A0A0D9RMB4, Large ribosomal subunit protein uL30 in Chlorocebus sabaeus

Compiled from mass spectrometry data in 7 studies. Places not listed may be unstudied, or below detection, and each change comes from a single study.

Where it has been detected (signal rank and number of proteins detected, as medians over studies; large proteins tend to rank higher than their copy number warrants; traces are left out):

* COS-7 cells  no. 120 of 7900 (1 study)
* Vero E6 cells (Chlorocebus sabaeus with Severe acute respiratory syndrome coronavirus 2)  no. 110 of 2900 (6 studies, 91 to 140)
* Vero E6 cells  no. 290 of 5100 (2 studies, 140 to 440)